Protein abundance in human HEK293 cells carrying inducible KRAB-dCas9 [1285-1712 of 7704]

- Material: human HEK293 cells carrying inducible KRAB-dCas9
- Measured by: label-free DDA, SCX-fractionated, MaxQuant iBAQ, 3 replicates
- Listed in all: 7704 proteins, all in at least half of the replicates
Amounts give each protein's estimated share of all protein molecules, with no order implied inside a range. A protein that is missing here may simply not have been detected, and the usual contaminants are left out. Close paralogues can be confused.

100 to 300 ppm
- ACAA2 3-ketoacyl-CoA thiolase, mitochondrial [P42765]
- ACO2 Aconitate hydratase, mitochondrial [A0A7I2V586]
- ARL3 ADP-ribosylation factor-like protein 3 [P36405]
- ARL8B ADP-ribosylation factor-like protein 8B [Q9NVJ2]
- ATG12 Ubiquitin-like protein ATG12 [O94817]
- BROX BRO1 domain-containing protein BROX [Q5VW32]
- C12orf57 Protein C10 [Q99622]
- CAB39 Calcium-binding protein 39 [Q9Y376]
- CDK2 Cyclin-dependent kinase 2 [P24941]
- CFAP20 Cilia- and flagella-associated protein 20 [Q9Y6A4]
- CKMT1A Creatine kinase U-type, mitochondrial [P12532]
- CLPP ATP-dependent Clp protease proteolytic subunit, mitochondrial [Q16740]
- CMSS1 Protein CMSS1 [Q9BQ75]
- CNDP2 Cytosolic non-specific dipeptidase [Q96KP4]
- COMT Catechol O-methyltransferase [P21964]
- COPS5 COP9 signalosome complex subunit 5 [Q92905]
- COPS6 COP9 signalosome complex subunit 6 [Q7L5N1]
- CPSF7 Cleavage and polyadenylation specificity factor subunit 7 [Q8N684]
- CSRP2 Cysteine and glycine-rich protein 2 [Q16527]
- CZIB CXXC motif containing zinc binding protein [Q9NWV4]
- DAP3 Small ribosomal subunit protein mS29 [P51398]
- DCXR L-xylulose reductase [Q7Z4W1]
- DDX42 ATP-dependent RNA helicase DDX42 [Q86XP3]
- DFFA DNA fragmentation factor subunit alpha [O00273]
- DIS3 Exosome complex exonuclease RRP44 [Q9Y2L1]
- DLST Dihydrolipoyllysine-residue succinyltransferase component of 2-oxoglutarate dehydrogenase complex, mitochondrial [P36957]
- DNAAF5 Dynein axonemal assembly factor 5 [Q86Y56]
- DNPH1 5-hydroxymethyl-dUMP N-hydrolase [O43598]
- DRG2 Developmentally-regulated GTP-binding protein 2 [P55039]
- DSP Desmoplakin [P15924]
- DYNC1LI1 Cytoplasmic dynein 1 light intermediate chain 1 [Q9Y6G9]
- ESYT1 Extended synaptotagmin-1 [Q9BSJ8]
- FIS1 Mitochondrial fission 1 protein [Q9Y3D6]
- FTSJ3 pre-rRNA 2'-O-ribose RNA methyltransferase FTSJ3 [Q8IY81]
- FXR1 RNA-binding protein FXR1 [P51114]
- GDI1 Rab GDP dissociation inhibitor alpha [P31150]
- GFPT1 Glutamine--fructose-6-phosphate aminotransferase [isomerizing] 1 [Q06210]
- GOLT1B Vesicle transport protein GOT1B [Q9Y3E0]
- GORASP2 Golgi reassembly-stacking protein 2 [Q9H8Y8]
- GYG1 Glycogenin-1 [P46976]
- H1-0 Histone H1.0 [P07305]
- HEATR1 HEAT repeat-containing protein 1 [Q9H583]
- HM13 Signal peptide peptidase [Q8TCT9]
- IMPDH1 Inosine-5'-monophosphate dehydrogenase 1 [P20839]
- KGD4 Alpha-ketoglutarate dehydrogenase component 4 [P82909]
- KLC1 Kinesin light chain 1 [Q07866]
- KRR1 KRR1 small subunit processome component homolog [Q13601]
- LETM1 Mitochondrial proton/calcium exchanger protein [O95202]
- LSM7 U6 snRNA-associated Sm-like protein LSm7 [Q9UK45]
- LSM8 U6 snRNA-associated Sm-like protein LSm8 [O95777]
- METAP2 Methionine aminopeptidase 2 [P50579]
- MGST3 Glutathione S-transferase 3, mitochondrial [O14880]
- MRPL49 Large ribosomal subunit protein mL49 [Q13405]
- MRPL58 Large ribosomal subunit protein mL62 [Q14197]
- MRPS22 Small ribosomal subunit protein mS22 [P82650]
- MTHFD1L Monofunctional C1-tetrahydrofolate synthase, mitochondrial [Q6UB35]
- MYG1 MYG1 exonuclease [Q9HB07]
- NCAPD2 Condensin complex subunit 1 [Q15021]
- NCBP2 Nuclear cap-binding protein subunit 2 [P52298]
- NDUFB3 NADH dehydrogenase [ubiquinone] 1 beta subcomplex subunit 3 [O43676]
- NDUFB4 NADH dehydrogenase [ubiquinone] 1 beta subcomplex subunit 4 [O95168]
- NDUFB8 NADH dehydrogenase [ubiquinone] 1 beta subcomplex subunit 8, mitochondrial [O95169]
- NSF Vesicle-fusing ATPase [P46459]
- NT5DC1 5'-nucleotidase domain-containing protein 1 [Q5TFE4]
- NUBP1 Cytosolic Fe-S cluster assembly factor NUBP1 [P53384]
- NUP37 Nucleoporin Nup37 [Q8NFH4]
- NUP50 Nuclear pore complex protein Nup50 [Q9UKX7]
- PCBD1 Pterin-4-alpha-carbinolamine dehydratase [P61457]
- PEA15 Astrocytic phosphoprotein PEA-15 [Q15121]
- PFDN4 Prefoldin subunit 4 [Q9NQP4]
- PHF6 PHD finger protein 6 [Q8IWS0]
- PHPT1 14 kDa phosphohistidine phosphatase [Q9NRX4]
- POLDIP3 Polymerase delta-interacting protein 3 [Q9BY77]
- POLR2C DNA-directed RNA polymerase II subunit RPB3 [P19387]
- PPAN Suppressor of SWI4 1 homolog [Q9NQ55]
- PPID Peptidyl-prolyl cis-trans isomerase D [Q08752]
- PPIL4 Peptidyl-prolyl cis-trans isomerase-like 4 [Q8WUA2]
- PREP Prolyl endopeptidase [P48147]
- PRPF3 U4/U6 small nuclear ribonucleoprotein Prp3 [O43395]
- PRPSAP2 Phosphoribosyl pyrophosphate synthase-associated protein 2 [O60256]
- PSMG1 Proteasome assembly chaperone 1 [O95456]
- PTP4A2 Protein tyrosine phosphatase type IVA 2 [Q12974]
- PWP2 Periodic tryptophan protein 2 homolog [Q15269]
- PYGL Glycogen phosphorylase, liver form [P06737]
- RAB5C Ras-related protein Rab-5C [P51148]
- RAB8A Ras-related protein Rab-8A [P61006]
- RCN2 Reticulocalbin-2 [Q14257]
- RFK Riboflavin kinase [Q969G6]
- RNF123 E3 ubiquitin-protein ligase RNF123 [Q5XPI4]
- RRP15 RRP15-like protein [Q9Y3B9]
- SF1 Splicing factor 1 [Q15637]
- SH3GLB1 Endophilin-B1 [Q9Y371]
- SMIM12 Small integral membrane protein 12 [Q96EX1]
- SNRNP35 U11/U12 small nuclear ribonucleoprotein 35 kDa protein [Q16560]
- SNW1 SNW domain-containing protein 1 [Q13573]
- STAU1 Double-stranded RNA-binding protein Staufen homolog 1 [O95793]
- SUPT4H1 Transcription elongation factor SPT4 [P63272]
- SYAP1 Synapse-associated protein 1 [Q96A49]
- TIMM44 Mitochondrial import inner membrane translocase subunit TIM44 [O43615]
- TIMM9 Mitochondrial import inner membrane translocase subunit Tim9 [Q9Y5J7]
- TUBG1/TUBG2 Tubulin gamma-1 chain [P23258]
- TWF1 Twinfilin-1 [Q12792]
- UBE2C Ubiquitin-conjugating enzyme E2 C [O00762]
- UBE2G2 Ubiquitin-conjugating enzyme E2 G2 [P60604]
- UBE2S Ubiquitin-conjugating enzyme E2 S [Q16763]
- UBFD1 Ubiquitin domain-containing protein UBFD1 [O14562]
- VKORC1 Vitamin K epoxide reductase complex subunit 1 [Q9BQB6]
- WDR18 WD repeat-containing protein 18 [Q9BV38]
- ZNF326 DBIRD complex subunit ZNF326 [Q5BKZ1]
- ZNRD2 Protein ZNRD2 [O60232]

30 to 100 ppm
- A0A1W2PNV4 Actin-related protein 2/3 complex subunit 1A
- AAAS Aladin [Q9NRG9]
- ACIN1 Apoptotic chromatin condensation inducer 1 [S4R3H4]
- ACTN1 Alpha-actinin-1 [P12814]
- ADISSP Adipose-secreted signaling protein [Q9GZN8]
- ADRM1 Proteasomal ubiquitin receptor ADRM1 [Q16186]
- AFG3L2 Mitochondrial inner membrane m-AAA protease component AFG3L2 [Q9Y4W6]
- AGPS Alkyldihydroxyacetonephosphate synthase, peroxisomal [O00116]
- AHCYL1 S-adenosylhomocysteine hydrolase-like protein 1 [O43865]
- AK6 Adenylate kinase isoenzyme 6 [Q9Y3D8]
- AKAP12 A-kinase anchor protein 12 [Q02952]
- ANAPC7 Anaphase-promoting complex subunit 7 [Q9UJX3]
- ANXA1 Annexin A1 [P04083]
- AP1G1 AP-1 complex subunit gamma-1 [O43747]
- AP2A1 AP-2 complex subunit alpha-1 [O95782]
- AP2M1 AP-2 complex subunit mu [Q96CW1]
- AP3D1 AP-3 complex subunit delta-1 [O14617]
- ARF6 ADP-ribosylation factor 6 [P62330]
- ARGLU1 Arginine and glutamate-rich protein 1 [Q9NWB6]
- ARID2 AT-rich interactive domain-containing protein 2 [Q68CP9]
- ARMT1 Damage-control phosphatase ARMT1 [Q9H993]
- ATAD1 Outer mitochondrial transmembrane helix translocase [Q8NBU5]
- ATP6V0D1 V-type proton ATPase subunit d 1 [P61421]
- ATXN2L Ataxin-2-like protein [Q8WWM7]
- BAG6 Large proline-rich protein BAG6 [P46379]
- BOP1 Ribosome biogenesis protein BOP1 [Q14137]
- CASP3 Caspase-3 [P42574]
- CBX1 Chromobox protein homolog 1 [P83916]
- CCS Copper chaperone for superoxide dismutase [O14618]
- CD151 CD151 antigen [P48509]
- CD99 CD99 antigen [P14209]
- CDIPT CDP-diacylglycerol--inositol 3-phosphatidyltransferase [O14735]
- CHCHD4 Mitochondrial intermembrane space import and assembly protein 40 [Q8N4Q1]
- CHERP Calcium homeostasis endoplasmic reticulum protein [Q8IWX8]
- CHLSN Protein cholesin [Q9BRJ6]
- CHMP1A Charged multivesicular body protein 1a [Q9HD42]
- CHMP1B Charged multivesicular body protein 1b [Q7LBR1]
- CHMP3 Charged multivesicular body protein 3 [Q9Y3E7]
- CIAO1 Probable cytosolic iron-sulfur protein assembly protein CIAO1 [O76071]
- CISD1 CDGSH iron-sulfur domain-containing protein 1 [Q9NZ45]
- CKAP5 Cytoskeleton-associated protein 5 [Q14008]
- CLINT1 Clathrin interactor 1 [Q14677]
- CMC2 COX assembly mitochondrial protein 2 homolog [Q9NRP2]
- COA7 Cytochrome c oxidase assembly factor 7 [Q96BR5]
- COLGALT1 Procollagen galactosyltransferase 1 [Q8NBJ5]
- COMMD9 COMM domain-containing protein 9 [Q9P000]
- COPZ1 Coatomer subunit zeta-1 [P61923]
- CPOX Oxygen-dependent coproporphyrinogen-III oxidase, mitochondrial [P36551]
- CPVL Probable serine carboxypeptidase CPVL [Q9H3G5]
- CSTF2T Cleavage stimulation factor subunit 2 tau variant [Q9H0L4]
- CTNND1 Catenin delta-1 [O60716]
- CUL1 Cullin-1 [Q13616]
- CUL2 Cullin-2 [Q13617]
- CUL4A Cullin-4A [Q13619]
- CYB5A Cytochrome b5 [P00167]
- CYC1 Cytochrome c1, heme protein, mitochondrial [P08574]
- CYFIP1 Cytoplasmic FMR1-interacting protein 1 [Q7L576]
- CYRIB CYFIP-related Rac1 interactor B [Q9NUQ9]
- DARS2 Aspartate--tRNA ligase, mitochondrial [Q6PI48]
- DBN1 Drebrin [Q16643]
- DBNL Drebrin-like protein [Q9UJU6]
- DCUN1D1 DCN1-like protein 1 [Q96GG9]
- DDX27 Probable ATP-dependent RNA helicase DDX27 [Q96GQ7]
- DDX56 Probable ATP-dependent RNA helicase DDX56 [Q9NY93]
- DIAPH1 Protein diaphanous homolog 1 [O60610]
- DIMT1 Dimethyladenosine transferase [Q9UNQ2]
- DNAJB1 DnaJ homolog subfamily B member 1 [P25685]
- DNAJB11 DnaJ homolog subfamily B member 11 [Q9UBS4]
- DNAJC9 DnaJ homolog subfamily C member 9 [Q8WXX5]
- DNM1L Dynamin-1-like protein [O00429]
- DNMT1 DNA (cytosine-5)-methyltransferase 1 [P26358]
- DPM3 Dolichol-phosphate mannosyltransferase subunit 3 [Q9P2X0]
- DUSP3 Dual specificity protein phosphatase 3 [P51452]
- ECH1 Delta(3,5)-Delta(2,4)-dienoyl-CoA isomerase, mitochondrial [Q13011]
- ECI2 Enoyl-CoA delta isomerase 2 [O75521]
- EDC4 Enhancer of mRNA-decapping protein 4 [Q6P2E9]
- EFHD2 EF-hand domain-containing protein D2 [Q96C19]
- EIF1B Eukaryotic translation initiation factor 1b [O60739]
- EIF2A Eukaryotic translation initiation factor 2A [Q9BY44]
- EIF2B3 Translation initiation factor eIF2B subunit gamma [Q9NR50]
- EIF4A2 Eukaryotic initiation factor 4A-II [Q14240]
- ELAC2 Zinc phosphodiesterase ELAC protein 2 [Q9BQ52]
- ENOPH1 Enolase-phosphatase E1 [Q9UHY7]
- ERI1 3'-5' exoribonuclease 1 [Q8IV48]
- ERLIN2 Erlin-2 [O94905]
- EXOSC2 Exosome complex component RRP4 [Q13868]
- FAF1 FAS-associated factor 1 [Q9UNN5]
- FAHD1 Oxaloacetate tautomerase FAHD1, mitochondrial [Q6P587]
- FANCI Fanconi anemia group I protein [Q9NVI1]
- FDFT1 Squalene synthase [P37268]
- FERMT2 Fermitin family homolog 2 [Q96AC1]
- FKBP8 Peptidyl-prolyl cis-trans isomerase FKBP8 [Q14318]
- FNTA Protein farnesyltransferase/geranylgeranyltransferase type-1 subunit alpha [P49354]
- FRMPD4 FERM and PDZ domain-containing protein 4 [Q14CM0]
- FTO Alpha-ketoglutarate-dependent dioxygenase FTO [Q9C0B1]
- GET3 ATPase GET3 [O43681]
- GFM1 Elongation factor G, mitochondrial [Q96RP9]
- GIPC1 PDZ domain-containing protein GIPC1 [O14908]
- GLS Glutaminase kidney isoform, mitochondrial [O94925]
- GLUL Glutamine synthetase [P15104]
- GNL2 Nucleolar GTP-binding protein 2 [Q13823]
- GNS N-acetylglucosamine-6-sulfatase [P15586]
- GRHPR Glyoxylate reductase/hydroxypyruvate reductase [Q9UBQ7]
- GTF2F2 General transcription factor IIF subunit 2 [P13984]
- H2AC21 Histone H2A type 2-B [Q8IUE6]
- HEATR3 HEAT repeat-containing protein 3 [Q7Z4Q2]
- HP1BP3 Heterochromatin protein 1-binding protein 3 [Q5SSJ5]
- HRAS GTPase HRas [P01112]
- HSPA4L Heat shock 70 kDa protein 4L [O95757]
- IDE Insulin-degrading enzyme [P14735]
- IK Protein Red [Q13123]
- ISOC2 Isochorismatase domain-containing protein 2 [Q96AB3]
- IST1 IST1 homolog [P53990]
- JAGN1 Protein jagunal homolog 1 [Q8N5M9]
- KDM1A Lysine-specific histone demethylase 1A [O60341]
- KIF2A Kinesin-like protein KIF2A [O00139]
- KRT18 Keratin, type I cytoskeletal 18 [P05783]
- KRT8 Keratin, type II cytoskeletal 8 [P05787]
- KTN1 Kinectin [Q86UP2]
- LAMTOR1 Ragulator complex protein LAMTOR1 [Q6IAA8]
- LAMTOR2 Ragulator complex protein LAMTOR2 [Q9Y2Q5]
- LANCL1 Glutathione S-transferase LANCL1 [O43813]
- LARP1 La-related protein 1 [Q6PKG0]
- LRRC40 Leucine-rich repeat-containing protein 40 [Q9H9A6]
- LUC7L Putative RNA-binding protein Luc7-like 1 [Q9NQ29]
- LYAR Cell growth-regulating nucleolar protein [Q9NX58]
- LYPLAL1 Lysophospholipase-like protein 1 [Q5VWZ2]
- LYRM2 LYR motif-containing protein 2 [Q9NU23]
- MACROH2A2 Core histone macro-H2A.2 [Q9P0M6]
- MANF Mesencephalic astrocyte-derived neurotrophic factor [P55145]
- MAP4 Microtubule-associated protein 4 [P27816]
- MAPK14 Mitogen-activated protein kinase 14 [Q16539]
- MBD3 Methyl-CpG-binding domain protein 3 [O95983]
- MBNL1 Muscleblind-like protein 1 [Q9NR56]
- MCRIP1 Mapk-regulated corepressor-interacting protein 1 [C9JLW8]
- METAP1 Methionine aminopeptidase 1 [P53582]
- MLEC Malectin [Q14165]
- MMS19 MMS19 nucleotide excision repair protein homolog [Q96T76]
- MOGS Mannosyl-oligosaccharide glucosidase [Q13724]
- MRE11 Double-strand break repair protein MRE11 [P49959]
- MRPL14 Large ribosomal subunit protein uL14m [Q6P1L8]
- MRPL15 Large ribosomal subunit protein uL15m [Q9P015]
- MRPL16 Large ribosomal subunit protein uL16m [Q9NX20]
- MRPL17 Large ribosomal subunit protein bL17m [Q9NRX2]
- MRPL24 Large ribosomal subunit protein uL24m [Q96A35]
- MRPL27 Large ribosomal subunit protein bL27m [Q9P0M9]
- MRPL3 Large ribosomal subunit protein uL3m [P09001]
- MRPL32 Large ribosomal subunit protein bL32m [Q9BYC8]
- MRPL43 Large ribosomal subunit protein mL43 [Q8N983]
- MRPL47 Large ribosomal subunit protein uL29m [Q9HD33]
- MRPL53 Large ribosomal subunit protein mL53 [Q96EL3]
- MRPS27 Small ribosomal subunit protein mS27 [Q92552]
- MRPS28 Small ribosomal subunit protein bS1m [Q9Y2Q9]
- MRPS9 Small ribosomal subunit protein uS9m [P82933]
- MRRF Ribosome-recycling factor, mitochondrial [Q96E11]
- MSI2 RNA-binding protein Musashi homolog 2 [Q96DH6]
- MSN Moesin [P26038]
- MT1X/MT1G/MT2A Metallothionein-1X [P80297]
- MTDH Protein LYRIC [Q86UE4]
- MTX1 Metaxin-1 [Q13505]
- MYDGF Myeloid-derived growth factor [Q969H8]
- MYL1 Myosin light chain 1/3, skeletal muscle isoform [P05976]
- NCAPG Condensin complex subunit 3 [Q9BPX3]
- NCAPH Condensin complex subunit 2 [Q15003]
- NDUFA10 NADH dehydrogenase [ubiquinone] 1 alpha subcomplex subunit 10, mitochondrial [O95299]
- NDUFA11 NADH dehydrogenase [ubiquinone] 1 alpha subcomplex subunit 11 [Q86Y39]
- NDUFA12 NADH dehydrogenase [ubiquinone] 1 alpha subcomplex subunit 12 [Q9UI09]
- NDUFAF3 NADH dehydrogenase [ubiquinone] 1 alpha subcomplex assembly factor 3 [Q9BU61]
- NDUFB6 NADH dehydrogenase [ubiquinone] 1 beta subcomplex subunit 6 [O95139]
- NDUFC2/NDUFC2-KCTD14 NADH dehydrogenase [ubiquinone] 1 subunit C2 [O95298]
- NDUFS7 NADH dehydrogenase [ubiquinone] iron-sulfur protein 7, mitochondrial [O75251]
- NDUFV2 NADH dehydrogenase [ubiquinone] flavoprotein 2, mitochondrial [P19404]
- NENF Neudesin [Q9UMX5]
- NFYA Nuclear transcription factor Y subunit alpha [P23511]
- NIP7 60S ribosome subunit biogenesis protein NIP7 homolog [Q9Y221]
- NIPSNAP1 Protein NipSnap homolog 1 [Q9BPW8]
- NIT2 Omega-amidase NIT2 [Q9NQR4]
- NMD3 60S ribosomal export protein NMD3 [Q96D46]
- NOC3L Nucleolar complex protein 3 homolog [Q8WTT2]
- NOC4L Nucleolar complex protein 4 homolog [Q9BVI4]
- NOL7 U3 small nucleolar RNA-associated protein NOL7 [Q9UMY1]
- NOP14 Nucleolar protein 14 [P78316]
- NOSIP Nitric oxide synthase-interacting protein [Q9Y314]
- NOVA2 RNA-binding protein Nova-2 [Q9UNW9]
- NRDC Nardilysin [O43847]
- NUMA1 Nuclear mitotic apparatus protein 1 [Q14980]
- NUP133 Nuclear pore complex protein Nup133 [Q8WUM0]
- NUP35 Nucleoporin NUP35 [Q8NFH5]
- NUP54 Nucleoporin p54 [Q7Z3B4]
- OSTF1 Osteoclast-stimulating factor 1 [Q92882]
- OXA1L Mitochondrial inner membrane protein OXA1L [Q15070]
- OXSR1 Serine/threonine-protein kinase OSR1 [O95747]
- PARN Poly(A)-specific ribonuclease PARN [O95453]
- PBDC1 Protein PBDC1 [Q9BVG4]
- PBK Lymphokine-activated killer T-cell-originated protein kinase [Q96KB5]
- PDCD11 Protein RRP5 homolog [Q14690]
- PDCL3 Phosducin-like protein 3 [Q9H2J4]
- PDXK Pyridoxal kinase [O00764]
- PFKM ATP-dependent 6-phosphofructokinase, muscle type [P08237]
- PGM1 Phosphoglucomutase-1 [P36871]
- PGM2 Phosphopentomutase [Q96G03]
- PGM3 Phosphoacetylglucosamine mutase [O95394]
- PGP Glycerol-3-phosphate phosphatase [A6NDG6]
- PITHD1 PITH domain-containing protein 1 [Q9GZP4]
- PLEC Plectin [Q15149]
- PLPBP Pyridoxal phosphate homeostasis protein [O94903]
- PLRG1 Pleiotropic regulator 1 [O43660]
- PMM2 Phosphomannomutase 2 [O15305]
- PMPCB Mitochondrial-processing peptidase subunit beta [O75439]
- PNPO Pyridoxine-5'-phosphate oxidase [Q9NVS9]
- PNPT1 Polyribonucleotide nucleotidyltransferase 1, mitochondrial [Q8TCS8]
- POLR2B DNA-directed RNA polymerase II subunit RPB2 [P30876]
- POLR2F DNA-directed RNA polymerases I, II, and III subunit RPABC2 [P61218]
- POLR2I DNA-directed RNA polymerase II subunit RPB9 [P36954]
- POLR2J/POLR2J3/POLR2J2 DNA-directed RNA polymerase II subunit RPB11-a [P52435]
- POP7 Ribonuclease P protein subunit p20 [O75817]
- PPIE Peptidyl-prolyl cis-trans isomerase E [Q9UNP9]
- PPME1 Protein phosphatase methylesterase 1 [Q9Y570]
- PPP1CC Serine/threonine-protein phosphatase PP1-gamma catalytic subunit [P36873]
- PPP1R7 Protein phosphatase 1 regulatory subunit 7 [Q15435]
- PPP3CA Protein phosphatase 3 catalytic subunit alpha [Q08209]
- PPP6C Serine/threonine-protein phosphatase 6 catalytic subunit [O00743]
- PRPF31 U4/U6 small nuclear ribonucleoprotein Prp31 [Q8WWY3]
- PRPF38A Pre-mRNA-splicing factor 38A [Q8NAV1]
- PRPF38B Pre-mRNA-splicing factor 38B [Q5VTL8]
- PRPF4 U4/U6 small nuclear ribonucleoprotein Prp4 [O43172]
- PRRC1 Protein PRRC1 [Q96M27]
- PSAP Prosaposin [P07602]
- PSMD10 26S proteasome non-ATPase regulatory subunit 10 [O75832]
- PSME2 Proteasome activator complex subunit 2 [Q9UL46]
- PSMF1 Proteasome inhibitor PI31 subunit [Q92530]
- PTPN11 Tyrosine-protein phosphatase non-receptor type 11 [Q06124]
- PURA Transcriptional activator protein Pur-alpha [Q00577]
- PUS7 Pseudouridylate synthase 7 homolog [Q96PZ0]
- PWP1 Periodic tryptophan protein 1 homolog [Q13610]
- RAD21 Double-strand-break repair protein rad21 homolog [O60216]
- RAD23A UV excision repair protein RAD23 homolog A [P54725]
- RAD51 DNA repair protein RAD51 homolog 1 [Q06609]
- RANBP2 E3 SUMO-protein ligase RanBP2 [P49792]
- RBM25 RNA-binding protein 25 [P49756]
- RBM28 RNA-binding protein 28 [Q9NW13]
- RBMS1 RNA-binding motif, single-stranded-interacting protein 1 [P29558]
- RBP1 Retinol-binding protein 1 [P09455]
- RCL1 RNA 3'-terminal phosphate cyclase-like protein [Q9Y2P8]
- RDH11 Retinol dehydrogenase 11 [Q8TC12]
- RECQL ATP-dependent DNA helicase Q1 [P46063]
- REXO2 Oligoribonuclease, mitochondrial [Q9Y3B8]
- RFC3 Replication factor C subunit 3 [P40938]
- RNASEH2A Ribonuclease H2 subunit A [O75792]
- RNF114 E3 ubiquitin-protein ligase RNF114 [Q9Y508]
- RPE Ribulose-phosphate 3-epimerase [Q96AT9]
- RPRD1B Regulation of nuclear pre-mRNA domain-containing protein 1B [Q9NQG5]
- RRM2 Ribonucleoside-diphosphate reductase subunit M2 [P31350]
- RTL8C/RTL8B Retrotransposon Gag-like protein 8C [A6ZKI3]
- RWDD1 RWD domain-containing protein 1 [Q9H446]
- SAMM50 Sorting and assembly machinery component 50 homolog [Q9Y512]
- SEC24C Protein transport protein Sec24C [P53992]
- SEPHS1 Selenide, water dikinase 1 [P49903]
- SERF2 Small EDRK-rich factor 2 [P84101]
- SKIC8 Superkiller complex protein 8 [Q9GZS3]
- SLC25A24 Mitochondrial adenyl nucleotide antiporter SLC25A24 [Q6NUK1]
- SMC2 Structural maintenance of chromosomes protein 2 [O95347]
- SMC4 Structural maintenance of chromosomes protein 4 [Q9NTJ3]
- SMN1 Survival motor neuron protein [Q16637]
- SNX6 Sorting nexin-6 [Q9UNH7]
- SNX9 Sorting nexin-9 [Q9Y5X1]
- SPCS3 Signal peptidase complex subunit 3 [P61009]
- SPTLC1 Serine palmitoyltransferase 1 [O15269]
- SRP19 Signal recognition particle 19 kDa protein [P09132]
- STAG2 Cohesin subunit SA-2 [Q8N3U4]
- SUCLA2 Succinate--CoA ligase [ADP-forming] subunit beta, mitochondrial [Q9P2R7]
- SUCLG2 Succinate--CoA ligase [GDP-forming] subunit beta, mitochondrial [Q96I99]
- SUPT5H Transcription elongation factor SPT5 [O00267]
- SYNGR2 Synaptogyrin-2 [O43760]
- TARS2 Threonine--tRNA ligase, mitochondrial [Q9BW92]
- TBCE Tubulin-specific chaperone E [Q15813]
- TCOF1 Treacle protein [Q13428]
- TES Testin [Q9UGI8]
- TEX10 Testis-expressed protein 10 [Q9NXF1]
- THOP1 Thimet oligopeptidase [P52888]
- TIPRL TIP41-like protein [O75663]
- TLN1 Talin-1 [Q9Y490]
- TM9SF3 Transmembrane 9 superfamily member 3 [Q9HD45]
- TMA16 Translation machinery-associated protein 16 [Q96EY4]
- TMCO1 Calcium load-activated calcium channel [Q9UM00]
- TMED1 Transmembrane emp24 domain-containing protein 1 [Q13445]
- TMED5 Transmembrane emp24 domain-containing protein 5 [Q9Y3A6]
- TMED9 Transmembrane emp24 domain-containing protein 9 [Q9BVK6]
- TMEM167A Protein kish-A [Q8TBQ9]
- TMEM205 Transmembrane protein 205 [Q6UW68]
- TMEM256 Transmembrane protein 256 [Q8N2U0]
- TNPO3 Transportin-3 [Q9Y5L0]
- TOMM70 Mitochondrial import receptor subunit TOM70 [O94826]
- TOP2B DNA topoisomerase 2-beta [Q02880]
- TPP2 Tripeptidyl-peptidase 2 [P29144]
- TSFM Elongation factor Ts, mitochondrial [P43897]
- TSR1 Pre-rRNA-processing protein TSR1 homolog [Q2NL82]
- TTC1 Tetratricopeptide repeat protein 1 [Q99614]
- TTC9C Tetratricopeptide repeat protein 9C [Q8N5M4]
- TXLNA Alpha-taxilin [P40222]
- TXLNG Gamma-taxilin [Q9NUQ3]
- TXNDC9 Thioredoxin domain-containing protein 9 [O14530]
- TXNL4A Thioredoxin-like protein 4A [P83876]
- TXNRD1 Thioredoxin reductase 1, cytoplasmic [Q16881]
- UBE2D1/UBE2D4 Ubiquitin-conjugating enzyme E2 D1 [P51668]
- UBE2T Ubiquitin-conjugating enzyme E2 T [Q9NPD8]
- UFD1 Ubiquitin recognition factor in ER-associated degradation protein 1 [Q92890]
- UQCRH Cytochrome b-c1 complex subunit 6, mitochondrial [P07919]
- USP9X Ubiquitin carboxyl-terminal hydrolase 9X [Q93008]
- UTP15 U3 small nucleolar RNA-associated protein 15 homolog [Q8TED0]
- UTP4 U3 small nucleolar RNA-associated protein 4 homolog [Q969X6]
- VAPB Vesicle-associated membrane protein-associated protein B/C [O95292]
- VKORC1L1 Vitamin K epoxide reductase complex subunit 1-like protein 1 [Q8N0U8]
- WDR36 WD repeat-containing protein 36 [Q8NI36]
- WDR5 WD repeat-containing protein 5 [P61964]
- YKT6 Synaptobrevin homolog YKT6 [O15498]
- YTHDF3 YTH domain-containing family protein 3 [Q7Z739]
- ZMPSTE24 CAAX prenyl protease 1 homolog [O75844]